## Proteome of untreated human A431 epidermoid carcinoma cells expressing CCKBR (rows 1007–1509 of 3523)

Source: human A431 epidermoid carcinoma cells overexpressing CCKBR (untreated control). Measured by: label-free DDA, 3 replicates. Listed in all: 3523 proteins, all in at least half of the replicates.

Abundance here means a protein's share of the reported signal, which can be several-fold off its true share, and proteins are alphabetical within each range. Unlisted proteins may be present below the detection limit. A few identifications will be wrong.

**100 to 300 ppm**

| gene | accession |
| --- | --- |
| ABCF2 | Q9UG63 |
| ABHD10 | Q9NUJ1 |
| ACADM | P11310 |
| ACOT7 | O00154 |
| ACSL4 | O60488 |
| ADRM1 | Q16186 |
| AFAP1L2 | Q8N4X5 |
| AFG3L2 | Q9Y4W6 |
| AKR7A2 | O43488 |
| ALDH9A1 | P49189 |
| AMPD2 | Q01433 |
| ANLN | Q9NQW6 |
| AP1G1 | O43747 |
| APRT | P07741 |
| ARHGEF1 | Q92888 |
| ATAD3A | Q9NVI7 |
| ATG3 | Q9NT62 |
| ATP5F1D | P30049 |
| ATP5PF | P18859 |
| ATP6V1C1 | P21283 |
| BAG2 | O95816 |
| BCAR1 | P56945 |
| BCAT2 | O15382 |
| BID | P55957 |
| BMS1 | Q14692 |
| BOP1 | Q14137 |
| BTF3L4 | Q96K17 |
| BZW2 | Q9Y6E2 |
| CAB39 | Q9Y376 |
| CAPG | P40121 |
| CELF1 | Q92879 |
| CHCHD2/CHCHD2P9 | Q9Y6H1 |
| CKAP4 | Q07065 |
| COASY | Q13057 |
| COPS2 | P61201 |
| COPS4 | Q9BT78 |
| COPS5 | Q92905 |
| CORO1B | Q9BR76 |
| COX5B | P10606 |
| CRK | P46108 |
| CSNK2A2 | P19784 |
| CSTB | P04080 |
| CUL4A | Q13619 |
| DBT | P11182 |
| DCTN1 | Q14203 |
| DDX20 | Q9UHI6 |
| DDX39A | O00148 |
| DDX42 | Q86XP3 |
| DIABLO | Q9NR28 |
| DIS3 | Q9Y2L1 |
| DNAJC8 | O75937 |
| DNAJC9 | Q8WXX5 |
| DNPH1 | O43598 |
| DPP3 | Q9NY33 |
| DRAP1 | Q14919 |
| DRG1 | Q9Y295 |
| DYNC1I2 | Q13409 |
| DYNC1LI2 | O43237 |
| DYNLL1 | P63167 |
| EDC4 | Q6P2E9 |
| EIF4A2 | Q14240 |
| ETHE1 | O95571 |
| FAM120A | Q9NZB2 |
| FBXO2 | Q9UK22 |
| FDPS | P14324 |
| FDXR | P22570 |
| GAA | P10253 |
| GATD3 | P0DPI2 |
| GEMIN5 | Q8TEQ6 |
| GIPC1 | O14908 |
| GMDS | O60547 |
| GNAI2 | P04899 |
| GNAI3 | P08754 |
| GORASP2 | Q9H8Y8 |
| GRWD1 | Q9BQ67 |
| HADH | Q16836 |
| HDAC1 | Q13547 |
| HEBP1 | Q9NRV9 |
| HEXB | P07686 |
| HIBADH | P31937 |
| HK2 | P52789 |
| IFI16 | Q16666 |
| INTS7 | Q9NVH2 |
| ISG15 | P05161 |
| IWS1 | Q96ST2 |
| KPNA3 | O00505 |
| KRT17 | Q04695 |
| KRT2 | P35908 |
| KRT9 | P35527 |
| KYAT3 | Q6YP21 |
| LARP4B | Q92615 |
| LGALS3BP | Q08380 |
| LPP | Q93052 |
| LUC7L3 | O95232 |
| MAP7 | Q14244 |
| MCTS1 | Q9ULC4 |
| ME2 | P23368 |
| MEMO1 | Q9Y316 |
| METAP1 | P53582 |
| MIX23 | Q4VC31 |
| MPST | P25325 |
| MTA2 | O94776 |
| MTHFD1L | Q6UB35 |
| MYH14 | Q7Z406 |
| MYO6 | Q9UM54 |
| NAA10 | P41227 |
| NAXE | Q8NCW5 |
| NCAPD3 | P42695 |
| NDUFA9 | Q16795 |
| NDUFAB1 | O14561 |
| NDUFS3 | O75489 |
| NHERF1 | O14745 |
| NIFK | Q9BYG3 |
| NIPSNAP2 | O75323 |
| NLRP2 | Q9NX02 |
| NOB1 | Q9ULX3 |
| NOP2 | P46087 |
| NOSIP | Q9Y314 |
| NPLOC4 | Q8TAT6 |
| NPM3 | O75607 |
| NUP153 | P49790 |
| NUP155 | O75694 |
| NUP50 | Q9UKX7 |
| NUP62 | P37198 |
| P4HA1 | P13674 |
| PABPN1 | Q86U42 |
| PAFAH1B3 | Q15102 |
| PAIP1 | Q9H074 |
| PDAP1 | Q13442 |
| PDCD10 | Q9BUL8 |
| PDHB | P11177 |
| PDLIM7 | Q9NR12 |
| PEPD | P12955 |
| PFAS | O15067 |
| PFKL | P17858 |
| PFN2 | P35080 |
| PGM3 | O95394 |
| PKN2 | Q16513 |
| PMPCA | Q10713 |
| PNN | Q9H307 |
| POGZ | Q7Z3K3 |
| POP1 | Q99575 |
| PPAT | Q06203 |
| PPIH | O43447 |
| PPP1R13L | Q8WUF5 |
| PPP2R5D | Q14738 |
| PRPF4 | O43172 |
| PSMB4 | P28070 |
| PSMD10 | O75832 |
| PSMD8 | P48556 |
| PSMD9 | O00233 |
| PTBP3 | O95758 |
| PTPA | Q15257 |
| RAB11FIP1 | Q6WKZ4 |
| RAB1A | P62820 |
| RAD50 | Q92878 |
| RBM4/RBM4B | Q9BWF3 |
| RCN2 | Q14257 |
| RDX | P35241 |
| RFC4 | P35249 |
| RFC5 | P40937 |
| RIDA | P52758 |
| RPA2 | P15927 |
| RPL37A | P61513 |
| RPS29 | P62273 |
| S100A14 | Q9HCY8 |
| SAP18 | O00422 |
| SAR1B | Q9Y6B6 |
| SARNP | P82979 |
| SART3 | Q15020 |
| SDHB | P21912 |
| SEC23IP | Q9Y6Y8 |
| SEPHS1 | P49903 |
| SEPTIN11 | Q9NVA2 |
| SF3A2 | Q15428 |
| SFXN1 | Q9H9B4 |
| SH3BGRL3 | Q9H299 |
| SH3GLB1 | Q9Y371 |
| SLC16A1 | P53985 |
| SLC7A5 | Q01650 |
| SMARCC1 | Q92922 |
| SNRPC | P09234 |
| SNRPE | P62304 |
| SNRPF | P62306 |
| SNX5 | Q9Y5X3 |
| SPAG9 | O60271 |
| SRP9 | P49458 |
| SRRM1 | Q8IYB3 |
| STAM | Q92783 |
| STAT1 | P42224 |
| SUCLG1 | P53597 |
| SUCLG2 | Q96I99 |
| SUGT1 | Q9Y2Z0 |
| SUMF2 | Q8NBJ7 |
| SUPT5H | O00267 |
| THOC3 | Q96J01 |
| THUMPD1 | Q9NXG2 |
| TIAL1 | Q01085 |
| TIMM13 | Q9Y5L4 |
| TJP2 | Q9UDY2 |
| TK1 | P04183 |
| TMED10 | P49755 |
| TPP2 | P29144 |
| TSR1 | Q2NL82 |
| TST | Q16762 |
| TUBG1/TUBG2 | P23258 |
| UBAP2 | Q5T6F2 |
| UBE2D3/UBE2D2 | P61077 |
| UBXN1 | Q04323 |
| UBXN7 | O94888 |
| UCHL5 | Q9Y5K5 |
| UFD1 | Q92890 |
| USP10 | Q14694 |
| VPS29 | Q9UBQ0 |
| VPS4B | O75351 |
| VTA1 | Q9NP79 |
| WBP11 | Q9Y2W2 |
| WDR12 | Q9GZL7 |
| WDR77 | Q9BQA1 |
| YLPM1 | P49750 |
| ZNF207 | O43670 |

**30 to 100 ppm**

| symbol | accession |
| --- | --- |
| ABI1 | Q8IZP0 |
| ABRACL | Q9P1F3 |
| ACACA | Q13085 |
| ACBD3 | Q9H3P7 |
| ACOT9 | Q9Y305 |
| ACP1 | P24666 |
| ADAR | P55265 |
| ADSS2 | P30520 |
| AIMP2 | Q13155 |
| AIP | O00170 |
| AK1 | P00568 |
| AK3 | Q9UIJ7 |
| ALDH6A1 | Q02252 |
| ANKLE2 | Q86XL3 |
| AP2M1 | Q96CW1 |
| ARF6 | P62330 |
| ARPC4 | P59998 |
| ARPC5 | O15511 |
| ATF1 | P18846 |
| ATP2A2 | P16615 |
| BAG6 | P46379 |
| BAIAP2 | Q9UQB8 |
| BCAR3 | O75815 |
| BICD2 | Q8TD16 |
| BLMH | Q13867 |
| CARHSP1 | Q9Y2V2 |
| CARS2 | Q9HA77 |
| CAV1 | Q03135 |
| CBX5 | P45973 |
| CCDC124 | Q96CT7 |
| CCDC6 | Q16204 |
| CCKBR | P32239 |
| CD81 | P60033 |
| CDH1 | P12830 |
| CDH3 | P22223 |
| CDK11A/CDK11B | Q9UQ88 |
| CEBPZ | Q03701 |
| CIAO1 | O76071 |
| CLIP1 | P30622 |
| CLTA | P09496 |
| CNPY2 | Q9Y2B0 |
| COPS3 | Q9UNS2 |
| COPS6 | Q7L5N1 |
| COPZ1 | P61923 |
| CPSF3 | Q9UKF6 |
| CPSF7 | Q8N684 |
| CSTF1 | Q05048 |
| CSTF3 | Q12996 |
| CTNNBL1 | Q8WYA6 |
| CYB5B | O43169 |
| CYB5R3 | P00387 |
| DAP3 | P51398 |
| DCTN3 | O75935 |
| DDX19B | Q9UMR2 |
| DDX23 | Q9BUQ8 |
| DENR | O43583 |
| DHFR | P00374 |
| DHX16 | O60231 |
| DLAT | P10515 |
| DLG1 | Q12959 |
| DNAJC13 | O75165 |
| DNAJC2 | Q99543 |
| DNTTIP2 | Q5QJE6 |
| DSG2 | Q14126 |
| DTYMK | P23919 |
| ECH1 | Q13011 |
| ECHDC3 | Q96DC8 |
| ECI1 | P42126 |
| ECPAS | Q5VYK3 |
| EDF1 | O60869 |
| EEF1E1 | O43324 |
| EIF2B2 | P49770 |
| EIF4E | P06730 |
| EML2 | O95834 |
| EML4 | Q9HC35 |
| ENO2 | P09104 |
| EPB41L1 | Q9H4G0 |
| EPS15L1 | Q9UBC2 |
| ERO1A | Q96HE7 |
| FAF2 | Q96CS3 |
| FAM98B | Q52LJ0 |
| FIP1L1 | Q6UN15 |
| FLII | Q13045 |
| FLOT1 | O75955 |
| GAPVD1 | Q14C86 |
| GAR1 | Q9NY12 |
| GBP1 | P32455 |
| GDI1 | P31150 |
| GEMIN4 | P57678 |
| GFUS | Q13630 |
| GIT1 | Q9Y2X7 |
| GLS | O94925 |
| GNB1 | P62873 |
| GNPDA1 | P46926 |
| GOLGA2 | Q08379 |
| GPKOW | Q92917 |
| GSTZ1 | O43708 |
| GTF2F2 | P13984 |
| GYG1 | P46976 |
| HDGFL2 | Q7Z4V5 |
| HMBS | P08397 |
| HMGB3 | O15347 |
| HMGCS1 | Q01581 |
| HMOX2 | P30519 |
| HPCAL1 | P37235 |
| HSDL2 | Q6YN16 |
| HSPA14 | Q0VDF9 |
| HSPA4L | O95757 |
| HTATSF1 | O43719 |
| HYPK | Q9NX55 |
| IARS2 | Q9NSE4 |
| IDE | P14735 |
| IDH3G | P51553 |
| IFIT3 | O14879 |
| IGBP1 | P78318 |
| IMPDH1 | P20839 |
| IPO4 | Q8TEX9 |
| IPO9 | Q96P70 |
| IRF2BPL | Q9H1B7 |
| ITGB1 | P05556 |
| KIF2C | Q99661 |
| KRT16 | P08779 |
| KRT6A/KRT6C | P02538 |
| LACTB2 | Q53H82 |
| LAMP1 | P11279 |
| LIMS1 | P48059 |
| LRRC47 | Q8N1G4 |
| LSM4 | Q9Y4Z0 |
| LYAR | Q9NX58 |
| MAP2K1 | Q02750 |
| MBNL1 | Q9NR56 |
| MCCC2 | Q9HCC0 |
| MCMBP | Q9BTE3 |
| MESD | Q14696 |
| MMUT | P22033 |
| MOB1A/MOB1B | Q9H8S9 |
| MRPL37 | Q9BZE1 |
| MRPL39 | Q9NYK5 |
| MRPS18B | Q9Y676 |
| MRPS22 | P82650 |
| MRPS25 | P82663 |
| MYG1 | Q9HB07 |
| NCAPG | Q9BPX3 |
| NCKAP1 | Q9Y2A7 |
| NDUFA8 | P51970 |
| NDUFS2 | O75306 |
| NOC3L | Q8WTT2 |
| NOL11 | Q9H8H0 |
| NOMO1/NOMO3/NOMO2 | Q15155 |
| NUCB1 | Q02818 |
| NUDCD1 | Q96RS6 |
| NUFIP2 | Q7Z417 |
| NUMB | P49757 |
| NUP214 | P35658 |
| NUP37 | Q8NFH4 |
| NUP54 | Q7Z3B4 |
| NUP98 | P52948 |
| NXN | Q6DKJ4 |
| OGFR | Q9NZT2 |
| OSBP | P22059 |
| OXCT1 | P55809 |
| OXSR1 | O95747 |
| PAFAH1B2 | P68402 |
| PBK | Q96KB5 |
| PCNP | Q8WW12 |
| PDCD5 | O14737 |
| PDIA5 | Q14554 |
| PDLIM4 | P50479 |
| PDXDC1 | Q6P996 |
| PELP1 | Q8IZL8 |
| PFDN6 | O15212 |
| PFKM | P08237 |
| PGAM5 | Q96HS1 |
| PGM2 | Q96G03 |
| PHF5A | Q7RTV0 |
| PICALM | Q13492 |
| PIR | O00625 |
| PITPNA | Q00169 |
| PITRM1 | Q5JRX3 |
| PLAA | Q9Y263 |
| PLS1 | Q14651 |
| PML | P29590 |
| PMPCB | O75439 |
| POLR2B | P30876 |
| POLR2E | P19388 |
| PPA2 | Q9H2U2 |
| PPIL1 | Q9Y3C6 |
| PPME1 | Q9Y570 |
| PPP1R2/PPP1R2B | P41236 |
| PPP1R7 | Q15435 |
| PPP2R2A | P63151 |
| PPP3CA | Q08209 |
| PPP4C | P60510 |
| PPP5C | P53041 |
| PPP6R3 | Q5H9R7 |
| PRKAR1A | P10644 |
| PRRC2A | P48634 |
| PSMB8 | P28062 |
| PSMF1 | Q92530 |
| PSMG1 | O95456 |
| PSPC1 | Q8WXF1 |
| PTCD3 | Q96EY7 |
| PTGR1 | Q14914 |
| PTPN11 | Q06124 |
| PUM3 | Q15397 |
| PURA | Q00577 |
| PUS7 | Q96PZ0 |
| PYCR2 | Q96C36 |
| PYM1 | Q9BRP8 |
| RAB14 | P61106 |
| RAB6A/RAB6B | P20340 |
| RAD21 | O60216 |
| RAD23A | P54725 |
| RALB | P11234 |
| RAVER1 | Q8IY67 |
| RBM10 | P98175 |
| RFC3 | P40938 |
| RNPS1 | Q15287 |
| RO60 | P10155 |
| RPL7L1 | Q6DKI1 |
| RPN2 | P04844 |
| RPRD1B | Q9NQG5 |
| RPS6KA1 | Q15418 |
| S100A13 | Q99584 |
| SAR1A | Q9NR31 |
| SCFD1 | Q8WVM8 |
| SCRN1 | Q12765 |
| SEC13 | P55735 |
| SF3B5 | Q9BWJ5 |
| SGTA | O43765 |
| SKIC8 | Q9GZS3 |
| SLC1A5 | Q15758 |
| SLC25A13 | Q9UJS0 |
| SMARCA5 | O60264 |
| SMU1 | Q2TAY7 |
| SNX12 | Q9UMY4 |
| SNX2 | O60749 |
| SPATS2L | Q9NUQ6 |
| SPR | P35270 |
| SRC | P12931 |
| SRM | P19623 |
| SRP19 | P09132 |
| SRP68 | Q9UHB9 |
| SRPK1 | Q96SB4 |
| SRSF10/SRSF12 | O75494 |
| SRSF11 | Q05519 |
| SRSF5 | Q13243 |
| STK24 | Q9Y6E0 |
| SYAP1 | Q96A49 |
| TACO1 | Q9BSH4 |
| TATDN1 | Q6P1N9 |
| TBC1D2 | Q9BYX2 |
| TFAM | Q00059 |
| TIMM44 | O43615 |
| TOMM22 | Q9NS69 |
| TOMM40 | O96008 |
| TOP1 | P11387 |
| TP63 | Q9H3D4 |
| TRIP13 | Q15645 |
| TWF2 | Q6IBS0 |
| UBA3 | Q8TBC4 |
| UBE2K | P61086 |
| UBE2O | Q9C0C9 |
| UBE2Z | Q9H832 |
| UBR4 | Q5T4S7 |
| UBTF | P17480 |
| UGGT1 | Q9NYU2 |
| UHRF1 | Q96T88 |
| UNC45A | Q9H3U1 |
| UQCRB | P14927 |
| USP39 | Q53GS9 |
| UTP14A | Q9BVJ6 |
| UTP15 | Q8TED0 |
| UTP18 | Q9Y5J1 |
| UTP20 | O75691 |
| VAT1 | Q99536 |
| WDR18 | Q9BV38 |
| WDR82 | Q6UXN9 |
| YARS2 | Q9Y2Z4 |
| ZC3H14 | Q6PJT7 |
| ZFR | Q96KR1 |
| ZRANB2 | O95218 |